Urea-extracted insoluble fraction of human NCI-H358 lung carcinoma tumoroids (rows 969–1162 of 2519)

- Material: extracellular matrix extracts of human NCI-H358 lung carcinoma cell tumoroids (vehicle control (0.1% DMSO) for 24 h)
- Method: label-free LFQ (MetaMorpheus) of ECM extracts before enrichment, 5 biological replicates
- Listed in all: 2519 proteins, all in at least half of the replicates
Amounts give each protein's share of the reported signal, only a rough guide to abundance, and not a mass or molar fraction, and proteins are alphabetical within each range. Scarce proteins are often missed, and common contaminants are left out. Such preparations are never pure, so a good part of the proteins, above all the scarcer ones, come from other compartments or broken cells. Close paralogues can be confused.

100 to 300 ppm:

| Gene | Accession | Description | Usual location |
| --- | --- | --- | --- |
| AAAS | Q9NRG9 | Aladin | nucleus and nuclear pore complex |
| ABCD3 | P28288 | ATP-binding cassette sub-family D member 3 | peroxisome |
| ABCE1 | P61221 | ATP-binding cassette sub-family E member 1 | cytoplasm and mitochondrion |
| ACADVL | P49748 | Very long-chain specific acyl-CoA dehydrogenase, mitochondrial | mitochondrion |
| ACSL1 | P33121 | Long-chain-fatty-acid--CoA ligase 1 | mitochondrion and peroxisome |
| AP1M2 | Q9Y6Q5 | AP-1 complex subunit mu-2 | Golgi and cytoplasmic vesicle |
| AP3B1 | O00203 | AP-3 complex subunit beta-1 | cytoplasmic vesicle and clathrin-coated vesicle membrane |
| API5 | Q9BZZ5 | Apoptosis inhibitor 5 | nucleus and cytoplasm |
| ARF6 | P62330 | ADP-ribosylation factor 6 | cytoplasm and cytosol |
| ARFIP1 | P53367 | Arfaptin-1 | Golgi |
| ASPDH | A6ND91 | Aspartate dehydrogenase domain-containing protein |  |
| ATAD3B | Q5T9A4 | ATPase family AAA domain-containing protein 3B | mitochondrion |
| ATIC | P31939 | Bifunctional purine biosynthesis protein ATIC | cytoplasm and cytosol |
| ATP13A1 | Q9HD20 | Endoplasmic reticulum transmembrane helix translocase | endoplasmic reticulum |
| ATP6AP2 | O75787 | Renin receptor | endoplasmic reticulum and lysosome |
| ATP6V0D1 | P61421 | V-type proton ATPase subunit d 1 | membrane and lysosome |
| ATP6V1A | P38606 | V-type proton ATPase catalytic subunit A | cytoplasm and cytosol |
| BAIAP2L1 | Q9UHR4 | BAR/IMD domain-containing adapter protein 2-like 1 | cytoplasm and cytoskeleton |
| BCAS2 | O75934 | Pre-mRNA-splicing factor SPF27 | nucleus and nucleolus |
| BUB3 | O43684 | Mitotic checkpoint protein BUB3 | nucleus and chromosome |
| CACYBP | Q9HB71 | Calcyclin-binding protein | nucleus and cytoplasm |
| CALR | P27797 | Calreticulin | endoplasmic reticulum and cytoplasm |
| CAP1 | Q01518 | Adenylyl cyclase-associated protein 1 | cell membrane |
| CAPG | P40121 | Macrophage-capping protein | nucleus and cytoplasm |
| CAPZB | P47756 | F-actin-capping protein subunit beta | cytoplasm and cytoskeleton |
| CD44 | P16070 | CD44 antigen | cell membrane and cell projection |
| CDC37 | Q16543 | Hsp90 co-chaperone Cdc37 | cytoplasm |
| CDH3 | P22223 | Cadherin-3 | cell membrane |
| CEP85 | Q6P2H3 | Centrosomal protein of 85 kDa | cytoplasm and cytoskeleton |
| CLDN4 | O14493 | Claudin-4 | cell junction and tight junction |
| CLINT1 | Q14677 | Clathrin interactor 1 | cytoplasm and perinuclear region |
| CNP | P09543 | 2',3'-cyclic-nucleotide 3'-phosphodiesterase | membrane and melanosome |
| COL6A1 | P12109 | Collagen alpha-1(VI) chain | secreted and extracellular space |
| COPE | O14579 | Coatomer subunit epsilon | cytoplasm and Golgi |
| CROCC | Q5TZA2 | Rootletin | cytoplasm and cytoskeleton |
| CS | O75390 | Citrate synthase, mitochondrial | mitochondrion |
| CSNK1A1 | P48729 | Casein kinase I isoform alpha | cytoplasm and cytoskeleton |
| CTSZ | Q9UBR2 | Cathepsin Z | lysosome |
| CUX2 | O14529 | Homeobox protein cut-like 2 | nucleus |
| DAP3 | P51398 | Small ribosomal subunit protein mS29 | mitochondrion |
| DBT | P11182 | Lipoamide acyltransferase component of branched-chain alpha-keto acid dehydrogenase complex, mitochondrial | mitochondrion |
| DDX24 | Q9GZR7 | ATP-dependent RNA helicase DDX24 | cytoplasm and nucleus |
| DES | P17661 | Desmin | cytoplasm and myofibril |
| DHCR24 | Q15392 | Delta(24)-sterol reductase | endoplasmic reticulum and Golgi |
| DHCR7 | Q9UBM7 | 7-dehydrocholesterol reductase | endoplasmic reticulum |
| DHRS7 | Q9Y394 | Dehydrogenase/reductase SDR family member 7 | endoplasmic reticulum |
| DIAPH1 | O60610 | Protein diaphanous homolog 1 | cell membrane and cell projection |
| DLD | P09622 | Dihydrolipoyl dehydrogenase, mitochondrial | mitochondrion and nucleus |
| DNAJC19 | Q96DA6 | Mitochondrial import inner membrane translocase subunit TIM14 | mitochondrion |
| DNM2 | P50570 | Dynamin-2 | cytoplasm and cytoskeleton |
| ECI1 | P42126 | Enoyl-CoA delta isomerase 1, mitochondrial | mitochondrion |
| EDF1 | O60869 | Endothelial differentiation-related factor 1 | cytoplasm and nucleus |
| EFHD2 | Q96C19 | EF-hand domain-containing protein D2 | membrane raft |
| EIF1AY | O14602 | Eukaryotic translation initiation factor 1A, Y-chromosomal | cytoplasm |
| EIF3D | O15371 | Eukaryotic translation initiation factor 3 subunit D | cytoplasm |
| EIF4G2 | P78344 | Eukaryotic translation initiation factor 4 gamma 2 |  |
| ELAVL1 | Q15717 | ELAV-like protein 1 | cytoplasm and nucleus |
| EMILIN1 | Q9Y6C2 | EMILIN-1 | secreted and extracellular space |
| EPHA2 | P29317 | Ephrin type-A receptor 2 | cell membrane and cell projection |
| ERG28 | Q9UKR5 | Ergosterol biosynthetic protein 28 homolog | endoplasmic reticulum |
| ERLEC1 | Q96DZ1 | Endoplasmic reticulum lectin 1 | endoplasmic reticulum |
| ERO1A | Q96HE7 | ERO1-like protein alpha | endoplasmic reticulum and Golgi |
| ETF1 | P62495 | Eukaryotic peptide chain release factor subunit 1 | cytoplasm |
| ETFA | P13804 | Electron transfer flavoprotein subunit alpha, mitochondrial | mitochondrion |
| ETFB | P38117 | Electron transfer flavoprotein subunit beta | mitochondrion |
| EWSR1 | Q01844 | RNA-binding protein EWS | nucleus and cytoplasm |
| FAU | P62861 | Ubiquitin-like FUBI-ribosomal protein eS30 fusion protein | cytoplasm and nucleus |
| FEN1 | P39748 | Flap endonuclease 1 | nucleus and nucleolus |
| GAR1 | Q9NY12 | H/ACA ribonucleoprotein complex subunit 1 | nucleus and nucleolus |
| GFUS | Q13630 | GDP-L-fucose synthase |  |
| GPRIN1 | Q7Z2K8 | G protein-regulated inducer of neurite outgrowth 1 | cell membrane and cell projection |
| H2BC18 | Q5QNW6 | Histone H2B type 2-F | nucleus and chromosome |
| HEXB | P07686 | Beta-hexosaminidase subunit beta | lysosome and cytoplasmic vesicle |
| HLA-B | P01889 | HLA class I histocompatibility antigen, B alpha chain | cell membrane and endoplasmic reticulum |
| HLA-G | P17693 | HLA class I histocompatibility antigen, alpha chain G | cell membrane and endoplasmic reticulum |
| HMOX2 | P30519 | Heme oxygenase 2 | microsome membrane and endoplasmic reticulum |
| HNRNPA0 | Q13151 | Heterogeneous nuclear ribonucleoprotein A0 | nucleus |
| HSD17B4 | P51659 | Peroxisomal multifunctional enzyme type 2 | peroxisome |
| HSP90AB4P | Q58FF6 | Putative heat shock protein HSP 90-beta 4 | cytoplasm |
| IPO5 | O00410 | Importin-5 | cytoplasm and nucleus |
| LGALS9 | O00182 | Galectin-9 | cytoplasm and nucleus |
| LPCAT1 | Q8NF37 | Lysophosphatidylcholine acyltransferase 1 | endoplasmic reticulum and Golgi |
| LRRC47 | Q8N1G4 | Leucine-rich repeat-containing protein 47 |  |
| MACF1 | Q9UPN3 | Microtubule-actin cross-linking factor 1, isoforms 1/2/3/4/5 | cytoplasm and cytoskeleton |
| MAGED2 | Q9UNF1 | Melanoma-associated antigen D2 |  |
| MAP2 | P11137 | Microtubule-associated protein 2 | cytoplasm and cytoskeleton |
| MCCC1 | Q96RQ3 | Methylcrotonoyl-CoA carboxylase subunit alpha, mitochondrial | mitochondrion |
| MCM4 | P33991 | DNA replication licensing factor MCM4 | nucleus and chromosome |
| MRPL1 | Q9BYD6 | Large ribosomal subunit protein uL1m | mitochondrion |
| MRPL2 | Q5T653 | Large ribosomal subunit protein uL2m | mitochondrion |
| MRPL38 | Q96DV4 | Large ribosomal subunit protein mL38 | mitochondrion |
| MRPL44 | Q9H9J2 | Large ribosomal subunit protein mL44 | mitochondrion |
| MRPL58 | Q14197 | Large ribosomal subunit protein mL62 | mitochondrion |
| MRPL9 | Q9BYD2 | Large ribosomal subunit protein bL9m | mitochondrion |
| MRPS23 | Q9Y3D9 | Small ribosomal subunit protein mS23 | mitochondrion |
| MRPS7 | Q9Y2R9 | Small ribosomal subunit protein uS7m | mitochondrion |
| MSH6 | P52701 | DNA mismatch repair protein Msh6 | nucleus and chromosome |
| MT-ND4 | P03905 | NADH-ubiquinone oxidoreductase chain 4 | mitochondrion |
| MTREX | P42285 | Exosome RNA helicase MTR4 | nucleus and nucleoplasm |
| MTX3 | Q5HYI7 | Metaxin-3 | mitochondrion |
| MUC5B | Q9HC84 | Mucin-5B | secreted |
| MYADM | Q96S97 | Myeloid-associated differentiation marker | membrane |
| NAPRT | Q6XQN6 | Nicotinate phosphoribosyltransferase | cytoplasm and cytosol |
| NDUFB2 | O95178 | NADH dehydrogenase [ubiquinone] 1 beta subcomplex subunit 2, mitochondrial | mitochondrion |
| NUP153 | P49790 | Nuclear pore complex protein Nup153 | nucleus and nuclear pore complex |
| NUP93 | Q8N1F7 | Nuclear pore complex protein Nup93 | nucleus and nuclear pore complex |
| PACSIN3 | Q9UKS6 | Protein kinase C and casein kinase substrate in neurons protein 3 | cytoplasm and cell membrane |
| PCBP1 | Q15365 | Poly(rC)-binding protein 1 | nucleus and cytoplasm |
| PDCL | Q13371 | Phosducin-like protein | cell projection and cilium |
| PDXDC1 | Q6P996 | Pyridoxal-dependent decarboxylase domain-containing protein 1 |  |
| PGM1 | P36871 | Phosphoglucomutase-1 | cytoplasm |
| PICALM | Q13492 | Phosphatidylinositol-binding clathrin assembly protein | cell membrane and membrane |
| PIGT | Q969N2 | GPI-anchor transamidase component PIGT | endoplasmic reticulum |
| POGZ | Q7Z3K3 | Pogo transposable element with ZNF domain | nucleus and chromosome |
| PON2 | Q15165 | Serum paraoxonase/arylesterase 2 | membrane |
| PRKCSH | P14314 | Glucosidase 2 subunit beta | endoplasmic reticulum |
| PROCR | Q9UNN8 | Endothelial protein C receptor | membrane |
| PRPF40A | O75400 | Pre-mRNA-processing factor 40 homolog A | nucleus |
| PRSS8 | Q16651 | Prostasin | cell membrane and secreted |
| PSMA3 | P25788 | Proteasome subunit alpha type-3 | cytoplasm and nucleus |
| PSMA4 | P25789 | Proteasome subunit alpha type-4 | cytoplasm and nucleus |
| PSMA6 | P60900 | Proteasome subunit alpha type-6 | cytoplasm and nucleus |
| PSMC1 | P62191 | 26S proteasome regulatory subunit 4 | cytoplasm and nucleus |
| PSMC5 | P62195 | 26S proteasome regulatory subunit 8 | cytoplasm and nucleus |
| PSMD2 | Q13200 | 26S proteasome non-ATPase regulatory subunit 2 |  |
| PTGES | O14684 | Prostaglandin E synthase | membrane and cytoplasm |
| PTGES2 | Q9H7Z7 | Prostaglandin E synthase 2 | Golgi and cytoplasm |
| PTK7 | Q13308 | Inactive tyrosine-protein kinase 7 | membrane and cell junction |
| PURA | Q00577 | Transcriptional activator protein Pur-alpha | nucleus |
| PYGL | P06737 | Glycogen phosphorylase, liver form | cytoplasm and cytosol |
| QSOX1 | O00391 | Sulfhydryl oxidase 1 | Golgi and secreted |
| RAB5C | P51148 | Ras-related protein Rab-5C | cell membrane and early endosome membrane |
| RAC1 | P63000 | Ras-related C3 botulinum toxin substrate 1 | cell membrane and melanosome |
| RACGAP1 | Q9H0H5 | Rac GTPase-activating protein 1 | nucleus and cytoplasm |
| RAP1B | P61224 | Ras-related protein Rap-1b | cell membrane and cytoplasm |
| RAP2B | P61225 | Ras-related protein Rap-2b | recycling endosome membrane |
| RBM39 | Q14498 | RNA-binding protein 39 | nucleus |
| RBM4 | Q9BWF3 | RNA-binding protein 4 | nucleus and nucleolus |
| RBM47 | A0AV96 | RNA-binding protein 47 | nucleus and cytoplasm |
| REPIN1 | Q9BWE0 | DNA-binding protein REPIN1 | nucleus and cytoplasm |
| RFC4 | P35249 | Replication factor C subunit 4 | nucleus |
| RPL32 | P62910 | Large ribosomal subunit protein eL32 | cytoplasm |
| RPRD1B | Q9NQG5 | Regulation of nuclear pre-mRNA domain-containing protein 1B | nucleus |
| RPS21 | P63220 | Small ribosomal subunit protein eS21 | cytoplasm and cytosol |
| RPS28 | P62857 | Small ribosomal subunit protein eS28 | cytoplasm and cytosol |
| RPS6KA1 | Q15418 | Ribosomal protein S6 kinase alpha-1 | nucleus and cytoplasm |
| RPS6KB2 | Q9UBS0 | Ribosomal protein S6 kinase beta-2 | cytoplasm and nucleus |
| RTCB | Q9Y3I0 | RNA-splicing ligase RtcB homolog | nucleus and cytoplasm |
| RTN4 | Q9NQC3 | Reticulon-4 | endoplasmic reticulum and cell membrane |
| SDCBP | O00560 | Syntenin-1 | cell junction and focal adhesion |
| SF1 | Q15637 | Splicing factor 1 | nucleus |
| SH3GL1 | Q99961 | Endophilin-A2 | cytoplasm and early endosome membrane |
| SLC1A5 | Q15758 | Neutral amino acid transporter B(0) | cell membrane and melanosome |
| SMARCE1 | Q969G3 | SWI/SNF-related matrix-associated actin-dependent regulator of chromatin subfamily E member 1 | nucleus |
| SNRPE | P62304 | Small nuclear ribonucleoprotein E | cytoplasm and cytosol |
| SNX1 | Q13596 | Sorting nexin-1 | endosome membrane and Golgi |
| SOD1 | P00441 | Superoxide dismutase [Cu-Zn] | cytoplasm and nucleus |
| SON | P18583 | Protein SON | nucleus |
| SPG7 | Q9UQ90 | Mitochondrial inner membrane m-AAA protease component paraplegin | mitochondrion |
| SPTBN2 | O15020 | Spectrin beta chain, non-erythrocytic 2 | cytoplasm and cytoskeleton |
| SPTLC1 | O15269 | Serine palmitoyltransferase 1 | endoplasmic reticulum |
| SRP9 | P49458 | Signal recognition particle 9 kDa protein | cytoplasm |
| ST14 | Q9Y5Y6 | Suppressor of tumorigenicity 14 protein | membrane |
| STAU1 | O95793 | Double-stranded RNA-binding protein Staufen homolog 1 | cytoplasm and rough endoplasmic reticulum |
| SUB1 | P53999 | Activated RNA polymerase II transcriptional coactivator p15 | nucleus |
| SUCLG2 | Q96I99 | Succinate--CoA ligase [GDP-forming] subunit beta, mitochondrial | mitochondrion |
| SUMO1 | P63165 | Small ubiquitin-related modifier 1 | nucleus and cytoplasm |
| TBL2 | Q9Y4P3 | Transducin beta-like protein 2 |  |
| TIMM29 | Q9BSF4 | Mitochondrial import inner membrane translocase subunit Tim29 | mitochondrion |
| TMED2 | Q15363 | Transmembrane emp24 domain-containing protein 2 | cytoplasmic vesicle membrane and cytoplasmic vesicle |
| TMED5 | Q9Y3A6 | Transmembrane emp24 domain-containing protein 5 | endoplasmic reticulum and Golgi |
| TMED7 | Q9Y3B3 | Transmembrane emp24 domain-containing protein 7 | endoplasmic reticulum and Golgi |
| TMEM109 | Q9BVC6 | Voltage-gated monoatomic cation channel TMEM109 | nucleus and endoplasmic reticulum |
| TMEM132A | Q24JP5 | Transmembrane protein 132A | Golgi and endoplasmic reticulum |
| TMEM205 | Q6UW68 | Transmembrane protein 205 | membrane |
| TMX1 | Q9H3N1 | Thioredoxin-related transmembrane protein 1 | endoplasmic reticulum and mitochondrion |
| TNFAIP2 | Q03169 | Tumor necrosis factor alpha-induced protein 2 |  |
| TNPO1 | Q92973 | Transportin-1 | cytoplasm and nucleus |
| TPD52 | P55327 | Tumor protein D52 |  |
| TPM4 | P67936 | Tropomyosin alpha-4 chain | cytoplasm and cytoskeleton |
| TPP1 | O14773 | Tripeptidyl-peptidase 1 | lysosome and melanosome |
| TPT1 | P13693 | Translationally-controlled tumor protein | cytoplasm |
| TRIM25 | Q14258 | E3 ubiquitin/ISG15 ligase TRIM25 | cytoplasm and stress granule |
| TUBB6 | Q9BUF5 | Tubulin beta-6 chain | cytoplasm and cytoskeleton |
| TXN | P10599 | Thioredoxin | nucleus and cytoplasm |
| U2AF1 | Q01081 | Splicing factor U2AF 35 kDa subunit | nucleus |
| UBE2G2 | P60604 | Ubiquitin-conjugating enzyme E2 G2 | endoplasmic reticulum and lipid droplet |
| USP14 | P54578 | Ubiquitin carboxyl-terminal hydrolase 14 | cytoplasm and cell membrane |
| USP5 | P45974 | Ubiquitin carboxyl-terminal hydrolase 5 | cytoplasm and stress granule |
| VAMP3 | Q15836 | Vesicle-associated membrane protein 3 | early endosome membrane and recycling endosome membrane |
| VPS35 | Q96QK1 | Vacuolar protein sorting-associated protein 35 | cytoplasm and membrane |
| YME1L1 | Q96TA2 | ATP-dependent zinc metalloprotease YME1L1 | mitochondrion |
| ZC3HAV1 | Q7Z2W4 | Zinc finger CCCH-type antiviral protein 1 | cytoplasm and nucleus |
| ZNF280C | Q8ND82 | Zinc finger protein 280C | nucleus |